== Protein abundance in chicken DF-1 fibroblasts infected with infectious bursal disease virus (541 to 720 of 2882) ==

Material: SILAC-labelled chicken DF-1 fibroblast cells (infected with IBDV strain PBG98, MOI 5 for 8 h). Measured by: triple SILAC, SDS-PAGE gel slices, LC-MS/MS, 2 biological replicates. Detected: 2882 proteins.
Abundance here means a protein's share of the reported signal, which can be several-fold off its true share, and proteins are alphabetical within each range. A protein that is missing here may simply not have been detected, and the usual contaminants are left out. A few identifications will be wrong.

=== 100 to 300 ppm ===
• Apoptosis inhibitor 5 (API5)
• eIF5-mimic protein 2 (BZW1)
• eIF5-mimic protein 1 (BZW2)
• Calmodulin (CALM)
• F-actin-capping protein subunit alpha-1 (CAPZA1)
• Cysteine--tRNA ligase, cytoplasmic (CARS1)
• Cell division control protein 42 homolog (CDC42)
• Coatomer subunit epsilon (COPE)
• Cytochrome c (CYC)
• ATP-dependent RNA helicase DDX1 (DDX1)
• Cytoplasmic dynein 1 light intermediate chain 1 (DYNC1LI1)
• Eukaryotic translation initiation factor 3 subunit J (EIF3J)
• Eukaryotic initiation factor 4A-III (EIF4A3)
• Ferritin heavy chain (FTH)
• Trifunctional purine biosynthetic protein adenosine-3 (GART)
• Golgi apparatus protein 1 (GLG1)
• Histone H2B 1/2/3/4/6 (H2B-I/H2B-V/H2B-VIII)
• 3-hydroxyisobutyryl-CoA hydrolase, mitochondrial (HIBCH)
• High mobility group protein B3 (HMGB3)
• Heme oxygenase 1 (HMOX1)
• Heterochromatin protein 1-binding protein 3 (HP1BP3)
• Integrin alpha-V (ITGAV)
• Mitochondrial proton/calcium exchanger protein (LETM1)
• Lamin-B1 (LMNB1)
• Low-density lipoprotein receptor-related protein 1 (LRP1)
• Major vault protein (MVP)
• NmrA-like family domain-containing protein 1 (NMRAL1)
• U2 small nuclear ribonucleoprotein A (NP_001005823.2)
• dnaJ homolog subfamily A member 2 (NP_001005841.1)
• heterogeneous nuclear ribonucleoprotein R isoform 1 (NP_001006309.4)
• long-chain specific acyl-CoA dehydrogenase, mitochondrial (NP_001006511.1)
• succinyl-CoA:3-ketoacid coenzyme A transferase 1, mitochondrial (NP_001006578.2)
• tubulin--tyrosine ligase-like protein 12 (NP_001012558.2)
• proteasome subunit alpha type-2 (NP_001012878.2)
• dihydrolipoyl dehydrogenase, mitochondrial (NP_001025898.2)
• nicotinamide phosphoribosyltransferase (NP_001025899.1)
• thioredoxin reductase 1, cytoplasmic isoform 1 (NP_001025933.3)
• carbonyl reductase (NP_001025966.2)
• tumor protein D54 (NP_001026029.1)
• rap1 GTPase-GDP dissociation stimulator 1 (NP_001026321.2)
• ATP-dependent RNA helicase DHX15 (NP_001026330.2)
• serine and arginine rich splicing factor 7 like (NP_001026539.1)
• protein ERGIC-53 precursor (NP_001026570.1)
• actin-related protein 2/3 complex subunit 5 (NP_001026732.1)
• 6-phosphogluconolactonase (NP_001026759.1)
• eukaryotic translation initiation factor 5B (NP_001033585.1)
• actin-related protein 2/3 complex subunit 1A (NP_001072963.1)
• xaa-Pro dipeptidase (NP_001073185.2)
• eukaryotic translation initiation factor 4 gamma 2 isoform 1 (NP_001093330.1)
• eukaryotic peptide chain release factor GTP-binding subunit ERF3A (NP_001129149.1)
• calponin-2 (NP_001135728.1)
• 26S proteasome non-ATPase regulatory subunit 4 (NP_001135862.1)
• serine/arginine-rich splicing factor 3 (NP_001182483.1)
• pyruvate dehydrogenase E1 component subunit beta, mitochondrial (NP_001185549.1)
• N-acetylglucosamine-6-sulfatase precursor (NP_001186488.1)
• ras suppressor protein 1 (NP_001186520.1)
• lactadherin isoform 2 precursor (NP_001264040.1)
• ester hydrolase C11orf54 homolog (NP_001264206.2)
• actin-related protein 2/3 complex subunit 3 (NP_001264415.1)
• ERO1-like protein alpha precursor (NP_001264498.1)
• adenine phosphoribosyltransferase isoform 2 (NP_001264579.1)
• hydroxyacyl-coenzyme A dehydrogenase, mitochondrial (NP_001264826.1)
• pyridoxal kinase isoform 1 (NP_001265013.1)
• mannose-1-phosphate guanylyltransferase catalytic subunit beta (NP_001280244.1)
• electron transfer flavoprotein subunit alpha, mitochondrial (NP_001292399.1)
• vesicle-associated membrane protein-associated protein A isoform 1 (NP_001376384.1)
• aldehyde dehydrogenase, mitochondrial (NP_001376401.1)
• N-acetylgalactosamine-6-sulfatase precursor (NP_001376489.1)
• phosphatidylinositol transfer protein beta isoform isoform 2 (NP_001383302.1)
• SERPINE1 mRNA-binding protein 1 isoform 1 (NP_001383643.1)
• caprin-1 isoform 2 (NP_001385361.1)
• thy-1 membrane glycoprotein precursor (NP_989712.2)
• structural maintenance of chromosomes protein 4 (NP_989849.3)
• filamin-C (NP_989904.1)
• splicing factor U2AF 35 kDa subunit (NP_989986.2)
• 2,3-cyclic-nucleotide 3-phosphodiesterase (NP_990381.1)
• poly (NP_990594.3)
• RNA-binding protein 12 (NP_996869.2)
• Nuclear migration protein nudC (NUDC)
• Prolyl 4-hydroxylase subunit alpha-2 (P4HA2)
• Lissencephaly-1 homolog (PAFAH1B1)
• Sister chromatid cohesion protein PDS5 homolog B (PDS5B)
• Serine/threonine-protein phosphatase 2A catalytic subunit alpha isoform (PPP2CA)
• cAMP-dependent protein kinase type I-alpha regulatory subunit (PRKAR1A)
• Phosphoribosyl pyrophosphate synthase-associated protein 2 (PRPSAP2)
• Paraspeckle component 1 (PSPC1)
• Ras-related protein Rab-10 (RAB10)
• Ras-related protein Rab-18 (RAB18)
• Large ribosomal subunit protein uL29 (RPL35)
• Small ribosomal subunit protein eS17 (RPS17)
• Vesicle-trafficking protein SEC22b (SEC22B)
• Protein transport protein Sec23A (SEC23A)
• Superoxide dismutase [Cu-Zn] (SOD1)
• Switch-associated protein 70 (SWAP70)
• Transferrin receptor protein 1 (TFRC)
• Tropomyosin alpha-1 chain (TPM1)
• Translin (TSN)
• Twinfilin-2 (TWF2)
• SUMO-conjugating enzyme UBC9 (UBE2I)
• ATP synthase subunit d, mitochondrial (XP_001232614.1)
• adenylosuccinate synthetase isozyme 1 isoform X1 (XP_001235680.5)
• eukaryotic translation initiation factor 4H isoform X1 (XP_003642446.1)
• phosphopantothenate--cysteine ligase isoform X1 (XP_003642584.5)
• alpha-soluble NSF attachment protein (XP_015127972.2)
• NEDD8-conjugating enzyme Ubc12 (XP_015128548.2)
• eIF-2-alpha kinase activator GCN1 isoform X1 (XP_015130883.2)
• protein transport protein Sec31A isoform X1 (XP_015131747.2)
• N-alpha-acetyltransferase 15, NatA auxiliary subunit (XP_015132180.1)
• heat shock protein 105 kDa isoform X1 (XP_015133410.2)
• isocitrate dehydrogenase (XP_015134372.1)
• splicing factor 3B subunit 3 (XP_015134700.1)
• dynamin-1 isoform X9 (XP_015135038.1)
• extended synaptotagmin-2 isoform X4 (XP_015137638.1)
• ran GTPase-activating protein 1 isoform X1 (XP_015140616.2)
• cytoskeleton-associated protein 5 isoform X6 (XP_015142519.1)
• very-long-chain 3-oxoacyl-CoA reductase (XP_015142684.1)
• protein transport protein Sec24C isoform X3 (XP_015143811.1)
• splicing factor 3B subunit 1 isoform X2 (XP_015144977.1)
• nuclear autoantigenic sperm protein isoform X1 (XP_015146755.2)
• protein unc-45 homolog A isoform X2 (XP_015147673.1)
• endoplasmic reticulum-Golgi intermediate compartment protein 1 isoform X2 (XP_015149322.1)
• aminoacyl tRNA synthase complex-interacting multifunctional protein 2 isoform X1 (XP_015149769.1)
• CAP-Gly domain-containing linker protein 2 isoform X2 (XP_015151445.1)
• ATPase family AAA domain-containing protein 3A isoform X1 (XP_015152608.2)
• 2-oxoglutarate dehydrogenase, mitochondrial isoform X3 (XP_015152968.1)
• dolichyl-diphosphooligosaccharide--protein glycosyltransferase subunit STT3A isoform X1 (XP_015153590.1)
• 40S ribosomal protein S26 (XP_015155795.1)
• guanine nucleotide-binding protein G(s) subunit alpha isoform X2 (XP_024998121.1)
• eukaryotic translation initiation factor 3 subunit G (XP_025001583.1)
• procollagen galactosyltransferase 1 isoform X1 (XP_025002276.2)
• rho-associated protein kinase 2 isoform X4 (XP_025005180.3)
• nucleosome assembly protein 1-like 4 isoform X2 (XP_025006456.3)
• protein disulfide-isomerase A5 isoform X2 (XP_025008199.1)
• malectin isoform X2 (XP_025011502.1)
• eukaryotic translation initiation factor 3 subunit C-like, partial (XP_040512775.2)
• fructose-bisphosphate aldolase A (XP_040512781.1)
• neutral alpha-glucosidase AB isoform X1, partial (XP_040512883.1)
• eukaryotic translation initiation factor 3 subunit C-like (XP_040513252.1)
• DNA polymerase alpha catalytic subunit isoform X3 (XP_040525712.1)
• aspartyl/asparaginyl beta-hydroxylase isoform X7 (XP_040552486.1)
• general vesicular transport factor p115 isoform X8 (XP_040554870.1)
• non-POU domain-containing octamer-binding protein isoform X3 (XP_040555030.1)
• leucine-rich repeat-containing protein 15 (XP_040561584.1)
• nuclear pore complex protein Nup93 isoform X1 (XP_040562979.1)
• anamorsin isoform X1 (XP_046755353.1)
• voltage-dependent anion-selective channel protein 1 isoform X1 (XP_046756335.1)
• proteasome subunit beta type-7 isoform X1 (XP_046757592.1)
• ELAV-like protein 1 isoform X3 (XP_046760489.1)
• transportin-1 isoform X2 (XP_046761472.1)
• alpha-mannosidase 2 isoform X2 (XP_046761754.1)
• poly(U)-binding-splicing factor PUF60 isoform X4 (XP_046781718.1)
• calcium-binding mitochondrial carrier protein Aralar2 isoform X5 (XP_046781860.1)
• rho GDP-dissociation inhibitor 2 isoform X1 (XP_046794542.1)
• glutathione S-transferase isoform X2 (XP_046795719.1)
• dynactin subunit 1 isoform X1 (XP_046796251.1)
• aminoacyl tRNA synthase complex-interacting multifunctional protein 1 isoform X2 (XP_046796727.1)
• src substrate protein p85 isoform X11 (XP_046797453.1)
• fermitin family homolog 2 isoform X12 (XP_046798571.1)
• annexin A11 isoform X1 (XP_046798766.1)
• titin isoform X1 (XP_046799681.1)
• serine/threonine-protein kinase Nek7 isoform X1 (XP_046800294.1)
• constitutive coactivator of PPAR-gamma-like protein 1 isoform X1 (XP_414325.6)
• leucine--tRNA ligase, cytoplasmic isoform X1 (XP_414663.3)
• carboxypeptidase D (XP_415836.2)
• cathepsin Z (XP_417483.3)
• dihydrolipoyllysine-residue acetyltransferase component of pyruvate dehydrogenase complex, mitochondrial (XP_417933.4)
• 2,4-dienoyl-CoA reductase [(3E)-enoyl-CoA-producing], mitochondrial (XP_418328.2)
• 60S ribosomal protein L14 (XP_418775.3)
• bifunctional 3-phosphoadenosine 5-phosphosulfate synthase 1 isoform X2 (XP_420493.4)
• protein transport protein Sec23A (XP_421250.1)
• legumain (XP_421328.2)
• tryptophan--tRNA ligase, cytoplasmic (XP_421368.1)
• vacuolar protein sorting-associated protein 26A (XP_421577.2)
• ADP-ribosylation factor-like protein 3 isoform X2 (XP_421730.1)
• calcyclin-binding protein (XP_422279.2)
• coatomer subunit beta (XP_422637.3)
• 60S acidic ribosomal protein P2 (XP_424134.1)
• tripeptidyl-peptidase 2 isoform X2 (XP_425591.2)
• proteasome subunit beta type-4 isoform X1 (XP_427542.6)
• transmembrane and ubiquitin-like domain-containing protein 1 isoform X1 (XP_428658.6)